protein disulfide-isomerase (LOC101244123), Solanum lycopersicum

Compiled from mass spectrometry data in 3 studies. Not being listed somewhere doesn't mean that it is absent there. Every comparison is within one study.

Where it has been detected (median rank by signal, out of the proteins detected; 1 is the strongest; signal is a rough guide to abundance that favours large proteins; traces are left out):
• stamen: rank 170 of 2100 (1 study)
• leaf: rank 400 of 2100 (1 study)

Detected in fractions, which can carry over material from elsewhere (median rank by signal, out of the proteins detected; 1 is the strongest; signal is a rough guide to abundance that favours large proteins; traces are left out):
• phloem exudate: rank 350 of 1900 (1 study)